Ptp4E Protein-tyrosine-phosphatase in Drosophila melanogaster [Q9W4F5]

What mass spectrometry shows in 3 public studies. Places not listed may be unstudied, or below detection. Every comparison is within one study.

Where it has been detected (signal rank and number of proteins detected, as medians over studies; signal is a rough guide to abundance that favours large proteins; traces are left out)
  S2R+ cells  #2400 of 4200 (1 study)
  prepupa  #4800 of 6900 (1 study)

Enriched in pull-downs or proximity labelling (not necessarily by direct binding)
  anti-BRP immunoprecipitation vs IgG control — immunoprecipitates from synaptosome preparations of adult Drosophila melanogaster heads — 29x (n=4)